# Stra6 (Receptor for retinol uptake STRA6) in Mus musculus

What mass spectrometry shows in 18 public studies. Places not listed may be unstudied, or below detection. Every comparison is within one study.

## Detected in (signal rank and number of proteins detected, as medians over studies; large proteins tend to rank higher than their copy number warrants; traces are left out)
  Hepa 1-6 cells	#960 of 6100 (2 studies, 920 to 1000)
  brain endothelial cells	#1300 of 4900 (4 studies, 870 to 1900)
  LM3 cells	#2200 of 5800 (1 study)
  hepatoma cells	#2800 of 8600 (1 study)
  embryo head	#3700 of 7400 (1 study)
  sciatic nerve	#3900 of 7100 (2 studies, 3400 to 4500)
  dorsal root ganglion	#4500 of 8800 (2 studies, 3900 to 5200)
  anterior presomitic mesoderm	#4200 of 7500 (1 study)
  testis	#4500 of 8600 (1 study)
  posterior presomitic mesoderm	#4300 of 7400 (1 study)
  somites	#5100 of 7500 (1 study)

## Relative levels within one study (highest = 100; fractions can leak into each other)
  dorsal root ganglion 100, sciatic nerve 47

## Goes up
  primary CD4+ T cells from mice transduced with a Foxk1 vector vs primary CD4+ T cells from mice transduced with an empty vector | FOXK1 overexpression vs empty vector, both activated with CD3/CD28 for 48 h | 10-fold (n=4)

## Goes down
  oocytes isolated from mouse ovaries | postnatal day 21 vs day 15 | 4.7-fold (n=6)

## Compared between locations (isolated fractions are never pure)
  Mus musculus | brain capillary fraction vs whole brain lysate | 24-fold higher (n=4)
  Mus musculus | isolated brain endothelial cells vs full brain tissue | 3.9-fold higher (n=4)
  Mus musculus | dorsal spinal cord vs dorsal root ganglia | quantified only in DRG (n=6)